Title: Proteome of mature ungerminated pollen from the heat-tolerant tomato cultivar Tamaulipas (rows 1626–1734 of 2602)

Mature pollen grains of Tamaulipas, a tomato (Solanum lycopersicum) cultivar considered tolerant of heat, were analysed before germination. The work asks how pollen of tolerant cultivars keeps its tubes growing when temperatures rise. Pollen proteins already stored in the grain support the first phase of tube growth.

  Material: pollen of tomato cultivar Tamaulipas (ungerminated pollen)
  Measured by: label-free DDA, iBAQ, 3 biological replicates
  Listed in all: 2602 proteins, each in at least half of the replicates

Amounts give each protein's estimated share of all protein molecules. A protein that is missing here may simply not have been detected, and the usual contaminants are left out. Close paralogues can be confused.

Id,Protein,Organism,Share (ppm),Seen in
A0A2U1MKD2,Solyc08g065900.4.1 Vacuolar protein sorting-associated protein 32 (AHRD V3.3 *** A0A2U1MKD2_ARTAN),Artemisia annua,23,3/3
CTI12_AA304330,Solyc09g061310.3.1 PPPDE putative thiol peptidase family protein (AHRD V3.3 *** A0A2U1N5E2_ARTAN),Artemisia annua,23,3/3
Solyc04g056610.3.1isopentenyl-diphosphat,Solyc04g056610.3.1 isopentenyl-diphosphate delta-isomerase (AHRD V3.3 *** AT5G55610.1),,23,3/3
CQW23_28050,Solyc03g113780.3.1 NAD(P)H-hydrate epimerase (AHRD V3.3 *** A0A2G2VFG5_CAPBA),Capsicum baccatum,23,3/3
Solyc06g083630.4.1IntegralmembraneHR.1,Solyc06g083630.4.1 Integral membrane HR.1,,23,3/3
Solyc02g069380.3.1MembranefusionproteinU,Solyc02g069380.3.1 Membrane fusion protein Us.1,,22,3/3
At4g23420,Solyc03g025410.4.1 NAD(P)-binding Rossmann-fold superfamily protein (AHRD V3.3 *** Q8H1Q6_ARATH),Arabidopsis thaliana,22,3/3
Solyc04g008590.3.1Pyruvatedehydrogenase.,Solyc04g008590.3.1 Pyruvate dehydrogenase .1,,22,3/3
ATTIM21L-1,Solyc03g095470.3.1 Import inner membrane translocase subunit (AHRD V3.3 *** Q9SHB0_ARATH),Arabidopsis thaliana,22,3/3
CTI12_AA447850,Solyc08g083070.3.1 Tetratricopeptide repeat (TPR)-like superfamily protein (AHRD V3.3 *** A0A2U1LVR8_ARTAN),Artemisia annua,22,3/3
LC_TR2925_c0_g1_i1_g.11641,Solyc08g014480.4.1 Beta-galactosidase (AHRD V3.3 *** A0A1J3H0Q0_NOCCA),Noccaea caerulescens,22,3/3
A0A2G3CBC8,Solyc06g074250.4.1 Vesicle-associated membrane protein (AHRD V3.11 *** tr,,22,3/3
LOC108979567,Solyc05g054460.3.1 dolichyl-phosphate beta-glucosyltransferase-like (AHRD V3.3 *** A0A2I4DFB0_9ROSI),Juglans regia,22,3/3
T459_21075,Solyc10g005660.3.1 COP9 signalosome complex subunit 6a (AHRD V3.3 *** A0A1U8HM32_CAPAN),Capsicum annuum,22,3/3
rf2,Solyc05g005700.4.1 Aldehyde dehydrogenase (AHRD V3.3 *** Q43274_MAIZE),Zea mays,22,3/3
A0A1U8FVR8,Solyc02g084020.3.1 Small nuclear ribonucleoprotein Sm D3 (AHRD V3.3 *** A0A1U8FVR8_CAPAN),Capsicum annuum,22,3/3
A0A2G3B902,Solyc05g013720.3.1 Alpha-galactosidase (AHRD V3.3 *** A0A2G3B902_CAPCH),,22,3/3
A0A2G3DC30,Solyc08g078140.3.1 Ubiquitin carboxyl-terminal hydrolase (AHRD V3.3 *** A0A2G3DC30_CAPCH),,22,3/3
L195_g006475,Solyc01g109360.3.1 Tyrosine-tRNA ligase-like protein (AHRD V3.3 *** A0A2K3P3P3_TRIPR),Trifolium pratense,22,3/3
PUX10_2,Solyc08g082970.5.1 Plant ubx domain-containing protein 10 (AHRD V3.11 *** tr,Nicotiana attenuata,22,3/3
Q6V9I4,Solyc08g005590.5.1 SWIb domain-containing protein (AHRD V3.11 *** tr,Solanum lycopersicum,22,2/3
CQW23_23860,Solyc10g074650.2.1 Hexosyltransferase (AHRD V3.3 *** A0A2G2VT42_CAPBA),Capsicum baccatum,22,3/3
CQW23_04868,Solyc02g082800.3.1 Ubiquitin domain-containing protein DSK2b (AHRD V3.3 *** A0A2G2XFV2_CAPBA),Capsicum baccatum,22,3/3
A0A2G3BFC7,Solyc10g085750.2.1 Polyadenylate-binding protein (AHRD V3.3 *** A0A2G3BFC7_CAPCH),,22,3/3
CQW23_04736,Solyc02g082230.4.1 Serine/threonine-protein phosphatase (AHRD V3.3 *** A0A2G2XFJ1_CAPBA),Capsicum baccatum,22,3/3
Solyc11g067230.2.1Kataninp60ATPase-conta,Solyc11g067230.2.1 Katanin p60 ATPase-containing subunit .1,,22,3/3
T459_10537,Solyc03g116810.4.1 Signal recognition particle 54 kDa protein (AHRD V3.3 *** A0A2G3A2L7_CAPAN),Capsicum annuum,22,3/3
L195_g007817,Solyc06g074840.3.1 Vacuolar sorting-associated protein 24-like (AHRD V3.3 *** A0A2K3P7F2_TRIPR),Trifolium pratense,22,2/3
Solyc07g062400.3.1Multiproteinbridgingfa,Solyc07g062400.3.1 Multiprotein bridging factor.1,,22,3/3
LOC100277800,Solyc01g080110.3.1 SNARE associated Golgi protein family (AHRD V3.3 *** B6U042_MAIZE),Zea mays,22,2/3
OPB,Solyc02g050240.5.1 Oligopeptidase B (AHRD V3.11 *** tr,Capsicum annuum,22,3/3
T459_29743,Solyc11g006780.2.1 Vesicle-associated membrane protein (AHRD V3.3 *** A0A2G2Y6H0_CAPAN),Capsicum annuum,22,3/3
LOC109011904,Solyc10g081600.2.1 rhomboid-like protein 15 (AHRD V3.3 *** A0A2I4GY62_9ROSI),Juglans regia,21,3/3
SR34_0,Solyc06g009060.4.1 Serine/arginine-rich-splicing factor SR34 (AHRD V3.3 *-* A0A0M8KRE5_NICAT),Nicotiana attenuata,21,2/3
Solyc04g080190.3.1Outerenvelopeporeprote,"Solyc04g080190.3.1 Outer envelope pore protein 24, chloroplastic (AHRD V3.3 *** A0A2G3AX36_CAPCH)",,21,3/3
A0A2G3BG70,Solyc10g084050.2.1 Cell division cycle protein 48-like protein (AHRD V3.3 *** A0A2G3BG70_CAPCH),,21,3/3
CTI12_AA068440,Solyc09g090310.3.1 Glycolipid transfer protein domain-containing protein (AHRD V3.3 *** A0A2U1Q6U6_ARTAN),Artemisia annua,21,2/3
BVC80_7733g1,Solyc02g070250.5.1 Glycolipid transfer protein domain (AHRD V3.11 *** tr,Macleaya cordata,21,3/3
T459_13290,Solyc04g080610.3.1 Ornithine carbamoyltransferase (AHRD V3.3 *** A0A1U8GBM0_CAPAN),Capsicum annuum,21,3/3
Q00LS7,Solyc02g021550.3.1 Eukaryotic translation initiation factor 4E (AHRD V3.3 *** Q00LS7_NICBE),Nicotiana benthamiana,21,3/3
T459_15566,Solyc05g055530.5.1 Serine/threonine protein phosphatase 2A regulatory subunit (AHRD V3.11 *** tr,Capsicum annuum,21,3/3
CTI12_AA090440,Solyc08g066420.1.1 Polyketide cyclase/dehydrase and lipid transport superfamily protein (AHRD V3.3 *** A0A2U1PZR8_ARTAN),Artemisia annua,21,2/3
Solyc05g005780.3.1AP.1,Solyc05g005780.3.1 AP.1,,21,3/3
M569_14182,Solyc10g050850.2.1 Galactose-1-phosphate uridylyltransferase (AHRD V3.3 *** S8C1H7_9LAMI),Genlisea aurea,21,3/3
CTI12_AA135660,Solyc12g042570.2.1 Protein phosphatase 2C family protein (AHRD V3.3 *** A0A2U1P9P3_ARTAN),Artemisia annua,21,3/3
T459_04208,Solyc03g093680.4.1 Protein mago nashi-like protein (AHRD V3.3 *** A0A1U8FJA6_CAPAN),Capsicum annuum,21,2/3
L195_g012453,Solyc06g060910.2.1 Glycerol-3-phosphate transporter 4-like protein (AHRD V3.3 *** A0A2K3PKE8_TRIPR),Trifolium pratense,21,3/3
A0A2G3BMS5,Solyc12g005870.4.1 NEDD8-activating enzyme E1 regulatory subunit (AHRD V3.11 *** tr,,21,3/3
A0A2G3CX14,Solyc03g082910.4.1 Acyl-CoA-binding domain-containing protein 2 (AHRD V3.3 *** A0A2G3CX14_CAPCH),,21,3/3
dnaJ,Solyc05g055160.3.1 DnaJ protein (AHRD V3.3 *** Q43177_SOLTU),Solanum lycopersicum,21,3/3
A0A2G3AT14,Solyc11g020960.2.1 Proteinase inhibitor type-2 (AHRD V3.3 *** A0A2G3AT14_CAPCH),,21,3/3
GA_TR1408_c0_g1_i1_g.4524,Solyc05g054370.2.1 Acyl-CoA dehydrogenase family member 10 (AHRD V3.3 *** A0A1J3CLI6_NOCCA),Noccaea caerulescens,21,3/3
T459_03256,Solyc01g090290.4.1 COP9 signalosome complex subunit 7 (AHRD V3.3 *** A0A1U8ECL6_CAPAN),Capsicum annuum,21,3/3
A0A2G3CJ01,Solyc05g056160.3.1 Proteasome subunit beta (AHRD V3.3 *** A0A2G3CJ01_CAPCH),,21,3/3
Solyc05g054110.3.1RhoGDP-dissociationinh,Solyc05g054110.3.1 Rho GDP-dissociation inhibitor.1,,21,3/3
CQW23_00054,Solyc08g081410.3.1 Golgin candidate 6 (AHRD V3.3 *** A0A2G2XK18_CAPBA),Capsicum baccatum,20,3/3
A0A2G2WM92,Solyc06g071960.4.1 Nucleoside diphosphate kinase (AHRD V3.3 *** A0A2G2WM92_CAPBA),Capsicum baccatum,20,3/3
BVC80_8873g29,Solyc01g111120.4.1 Triosephosphate isomerase (AHRD V3.3 *** A0A200Q3A8_9MAGN),Macleaya cordata,20,3/3
A0A2G2Z5J6,"Solyc07g064270.3.1 Glucose-6-phosphate/phosphate translocator 2, chloroplastic (AHRD V3.3 *** A0A2G2Z5J6_CAPAN)",Capsicum annuum,20,3/3
T459_26396,Solyc10g081150.3.1 COP9 signalosome complex subunit 2 (AHRD V3.3 *** A0A2G2YNH5_CAPAN),Capsicum annuum,20,3/3
DL3665C,Solyc07g052640.3.1 Glycosyltransferase (DUF604) (AHRD V3.3 *** F4JJF6_ARATH),Arabidopsis thaliana,20,3/3
CQW23_14438,Solyc06g053780.5.1 Protein WVD2-like 1 (AHRD V3.11 *** tr,Capsicum baccatum,20,3/3
A0A2G3B5L4,Solyc12g099230.2.1 Pectinesterase (AHRD V3.3 *** A0A2G3B5L4_CAPCH),,20,3/3
Solyc05g026060.3.1ephrintype-Breceptor(A,Solyc05g026060.3.1 ephrin type-B receptor (AHRD V3.3 *-* AT5G11700.2),,20,2/3
GA_TR20168_c0_g1_i1_g.67380,Solyc04g079270.4.1 Sorting and assembly machinery component 50-like protein (AHRD V3.3 *** A0A1J3DIC1_NOCCA),Noccaea caerulescens,20,3/3
LOC108998481,Solyc03g096680.2.1 Eukaryotic translation initiation factor 3 subunit G (AHRD V3.3 *** A0A2I4FFZ1_9ROSI),Juglans regia,20,3/3
At1g59710,Solyc02g067490.3.1 Actin cross-linking protein (DUF569) (AHRD V3.3 *** Q9XIF7_ARATH),Arabidopsis thaliana,20,2/3
Solyc02g062750.4.1sugarfacilitatorprotei,Solyc02g062750.4.1 sugar facilitator protein 9,,20,3/3
T459_17116,Solyc06g065930.5.1 ER membrane protein complex subunit 7-like protein (AHRD V3.11 *** tr,Capsicum annuum,20,3/3
BVC80_261g19,Solyc09g092430.3.1 Selenium-binding protein (AHRD V3.3 *** A0A200Q5C9_9MAGN),Macleaya cordata,20,3/3
A0A2G3A9D5,Solyc02g081140.3.1 plant UBX domain-containing protein 4 (AHRD V3.3 *** A0A2G3A9D5_CAPAN),,20,3/3
LOC102592916,Solyc12g011120.4.1 Glucose-1-phosphate adenylyltransferase (AHRD V3.11 *** tr,Solanum lycopersicum,20,3/3
A0A1U8F370,Solyc05g054220.3.1 SNF1-related kinase complex anchoring protein,Capsicum annuum,20,3/3
L195_g004740,Solyc12g006950.2.1 Sulfate transporter-like protein (AHRD V3.3 *** A0A2K3NYV6_TRIPR),Trifolium pratense,20,3/3
CTI12_AA029940,Solyc12g055820.3.1 Cinnamyl-alcohol dehydrogenase (AHRD V3.3 *** A0A2U1QH68_ARTAN),Artemisia annua,20,3/3
B6T177,Solyc09g015650.4.1 Non-green plastid inner envelope membrane protein (AHRD V3.3 *** B6T177_MAIZE),Zea mays,20,3/3
BVC80_8693g9,Solyc11g012730.3.1 Thioredoxin domain (AHRD V3.3 *** A0A200PS21_9MAGN),Macleaya cordata,20,3/3
LOC100285843,Solyc06g053200.3.1 6-phosphogluconolactonase (AHRD V3.3 *** B6UAK0_MAIZE),Zea mays,20,3/3
T459_12792,Solyc04g076230.3.1 AP-4 complex subunit mu (AHRD V3.3 *** A0A1U8GCJ3_CAPAN),Capsicum annuum,20,3/3
Solyc10g085360.3.1Beta-fructofuranosidas,"Solyc10g085360.3.1 Beta-fructofuranosidase, insoluble isoenzyme.1",,20,3/3
MUF8.1,Solyc01g095550.2.1 Protein kinase family protein (AHRD V3.3 *** Q9FGG5_ARATH),Arabidopsis thaliana,20,3/3
A0A2I4FR69,Solyc11g011880.2.1 cysteine-rich receptor-like protein kinase 2 (AHRD V3.3 *** A0A2I4FR69_9ROSI),Juglans regia,20,3/3
A0A2G3C8Z4,Solyc06g062530.4.1 Serine/threonine-protein phosphatase 2A 55 kDa regulatory subunit B (AHRD V3.3 *** A0A2G3C8Z4_CAPCH),,20,3/3
A6MD23,Solyc07g066270.5.1 6-phosphogluconolactonase (AHRD V3.11 *** tr,Oryza brachyantha,19,3/3
P0482D04.4,Solyc05g024235.1.1 Enoyl CoA hydratase-like protein (AHRD V3.3 *** Q8RUL6_ORYSJ),Oryza sativa,19,2/3
Solyc12g014290.2.1Multiproteinbridgingfa,Solyc12g014290.2.1 Multiprotein bridging factor.1,,19,3/3
A0A2U1PX72,"Solyc02g078940.3.1 Oxidoreductase, zinc-binding dehydrogenase family protein (AHRD V3.3 *** A0A2U1PX72_ARTAN)",Artemisia annua,19,3/3
A0A2G3DF96,Solyc01g009180.4.1 5-methyltetrahydropteroyltriglutamate--homocysteine methyltransferase (AHRD V3.3 *** A0A2G3DF96_CAPCH),,19,3/3
Solyc03g025810.4.1Low-temperature-induce,Solyc03g025810.4.1 Low-temperature-induced 65 kDa protein (AHRD V3.3 *-* LTI65_ARATH),,19,3/3
Solyc10g051310.2.1clp-likeenergy-depende,Solyc10g051310.2.1 clp-like energy-dependent protease,,19,3/3
At2g01410,Solyc04g007660.1.1 NHL domain-containing protein (AHRD V3.3 *** Q9ZNQ5_ARATH),Arabidopsis thaliana,19,3/3
Solyc10g083270.3.1Alpha/betahydrolasedom,Solyc10g083270.3.1 Alpha/beta hydrolase domain-containing protein .1,,19,3/3
Solyc02g084210.1.1GDP-mannose4,"Solyc02g084210.1.1 GDP-mannose 4,6-dehydratase (AHRD V3.3 *** A0A2G3CZP5_CAPCH)",,19,3/3
CQW23_21524,Solyc09g010970.5.1 Carbonic anhydrase (AHRD V3.11 *** tr,Capsicum baccatum,19,3/3
Os09g0440300,Solyc03g122310.4.1 Aldehyde dehydrogenase (AHRD V3.3 *** Q69P84_ORYSJ),Oryza sativa,19,3/3
T459_26822,Solyc05g009220.3.1 Glutamine--tRNA ligase (AHRD V3.3 *** A0A2G2YC56_CAPAN),Capsicum annuum,19,3/3
BCE2,Solyc01g066520.3.1 Dihydrolipoamide acetyltransferase component of pyruvate dehydrogenase complex (AHRD V3.3 *** A0A024B875_SOLTU),Solanum lycopersicum,19,3/3
CTI12_AA110140,Solyc02g076790.4.1 ARM repeat superfamily protein (AHRD V3.3 *** A0A2U1PUY4_ARTAN),Artemisia annua,19,3/3
CQW23_31016,Solyc03g121410.3.1 Serine/threonine-protein phosphatase 2A 55 kDa regulatory subunit B (AHRD V3.3 *** A0A2G2V8X2_CAPBA),Capsicum baccatum,19,3/3
A0A2G2Z288,"Solyc06g009220.4.1 Isoamylase 3, chloroplastic (AHRD V3.3 *** A0A2G2Z288_CAPAN)",Capsicum annuum,19,3/3
Solyc02g094140.4.1Mitochondrialimportrec,"Solyc02g094140.4.1 Mitochondrial import receptor subunit TOM20 (AHRD V3.3 *** TOM20_SOLTU),Pfam:PF06552",,19,3/3
M569_01805,Solyc12g005460.3.1 Rapid alkalinization factor (AHRD V3.11 *** tr,Genlisea aurea,19,3/3
GA_TR18627_c1_g1_i1_g.59963,Solyc08g006660.2.1 Conserved oligomeric Golgi complex subunit 2 (AHRD V3.3 *** A0A1J3DP33_NOCCA),Noccaea caerulescens,19,3/3
At1g45545,Solyc04g015110.3.1 WEAK CHLOROPLAST MOVEMENT UNDER BLUE LIGHT-like protein (DUF827) (AHRD V3.3 *-* A0A1P8AUD2_ARATH),Arabidopsis thaliana,19,3/3
DRP3B,Solyc11g043200.1.1 Dynamin related protein (AHRD V3.3 *-* A0A1P8AX46_ARATH),Arabidopsis thaliana,19,3/3
L195_g001573,Solyc11g007110.2.1 R3H domain-containing protein (AHRD V3.3 *** A0A2K3NQ24_TRIPR),Trifolium pratense,19,3/3
Solyc01g067080.3.1dyneinbetachain%2Ccili,Solyc01g067080.3.1 dynein beta chain%2C ciliary protein (AHRD V3.3 *** AT3G21400.1),,19,3/3
Solyc01g094050.1.1WD-40repeatfamilyprote,Solyc01g094050.1.1 WD-40 repeat family protein / beige-like protein (AHRD V3.3 *-* AT2G45540.6),,19,3/3
CTI12_AA336540,Solyc03g098460.3.1 NAD(P)-binding Rossmann-fold superfamily protein (AHRD V3.3 *** A0A2U1MVW0_ARTAN),Artemisia annua,19,3/3